# Plasmodium falciparum DHFR-TS, Bifunctional dihydrofolate reductase-thymidylate synthase [Q8I1R6]

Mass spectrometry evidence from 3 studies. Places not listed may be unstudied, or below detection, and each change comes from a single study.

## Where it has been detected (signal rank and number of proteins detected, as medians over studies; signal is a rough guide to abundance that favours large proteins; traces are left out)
• gametocytes; no. 170 of 2400 (1 study)
• ookinetes; no. 220 of 1400 (1 study)

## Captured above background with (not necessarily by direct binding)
• streptavidin pull-downs from schizont-stage Plasmodium falciparum NF54 parasites cultured in human erythrocytes; PfSAMS-GFP-BirA pull-down vs wild-type NF54 control pull-down: 2.4-fold (n=3)